# Parabanic acid

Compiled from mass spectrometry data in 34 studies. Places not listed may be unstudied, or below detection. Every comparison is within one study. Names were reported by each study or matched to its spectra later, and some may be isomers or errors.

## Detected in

  liver (Mus musculus) [6 studies]
  blood plasma (Homo sapiens) [4 studies]
  blood plasma (Mus musculus) [3 studies]
  blood serum (Mus musculus) [3 studies]
  blood serum (Homo sapiens) [2 studies]
  kidney (Mus musculus) [2 studies]
  bone marrow-derived macrophages (Mus musculus) [2 studies]
  heart (Mus musculus) [2 studies]
  blood serum (Bos indicus) [1 study]
  blood plasma (Bos taurus) [1 study]
  uterine fluid (Bos taurus) [1 study]
  whole body (Drosophila melanogaster) [1 study]
  head (Drosophila melanogaster) [1 study]
  feces (Felis catus) [1 study]
  cerebrospinal fluid (Homo sapiens) [1 study]
  jejunum lumen (Homo sapiens) [1 study]
  blood plasma (Mirounga angustirostris) [1 study]
  lung (Mus musculus) [1 study]
  cecal contents (Mus musculus with Clostridium sporogenes) [1 study]
  feces (Mus musculus with Clostridium sporogenes) [1 study]
  urine (Mus musculus) [1 study]
  cecal contents (Mus musculus with Bacteroides thetaiotaomicron with Clostridium sporogenes with Escherichia coli) [1 study]
  cecal contents (Mus musculus with Bacteroides thetaiotaomicron with Clostridium sporogenes with Escherichia coli with Clostridioides difficile) [1 study]
  skeletal muscle (Mus musculus) [1 study]
  brain (Mus musculus) [1 study]
  duodenum (Rattus norvegicus) [1 study]
  ileum (Rattus norvegicus) [1 study]
  heart (Rattus norvegicus) [1 study]
  liver (Rattus norvegicus) [1 study]
  blood serum (Rattus norvegicus) [1 study]
  esophageal epithelium (Rattus norvegicus) [1 study]
  cultured cells (Saccharomyces cerevisiae) [1 study]
  seed (Solanum lycopersicum with Solanum pimpinellifolium) [1 study]
  feces (Sus scrofa) [1 study]
  feces (Sus scrofa with Escherichia coli) [1 study]
  feces (microbial community with Canis lupus familiaris) [1 study]

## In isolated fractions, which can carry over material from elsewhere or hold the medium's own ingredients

  cultured cells, culture medium (Escherichia coli) [1 study]

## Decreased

  LPS + IFN-gamma (18 h) vs untreated, in wild-type cells — bone marrow-derived macrophages from mice — 2.5x (n=4)
  wild-type C. difficile R20291 infection vs uninfected — cecal contents of gnotobiotic Swiss Webster mice colonized with B. thetaiotaomicron, C. sporogenes and E. coli — 1.9x (n=4)